Title: THS1 – Threonine synthase, Chlamydomonas reinhardtii

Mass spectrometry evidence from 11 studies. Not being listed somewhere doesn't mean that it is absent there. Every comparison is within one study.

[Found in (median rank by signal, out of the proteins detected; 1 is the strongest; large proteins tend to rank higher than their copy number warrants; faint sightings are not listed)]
cultured cells | rank 300 of 1900 (10 studies, middle half 250 to 390)

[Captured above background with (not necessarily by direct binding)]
anti-HA pull-downs from Chlamydomonas reinhardtii cells; HA-tagged uL5 pull-down (chloramphenicol) vs untagged control pull-down: 6.3-fold (n=3)
anti-HA pull-downs from Chlamydomonas reinhardtii cells; HA-tagged uS3 pull-down (chloramphenicol) vs wild-type untagged control pull-down: 8.1-fold (n=3)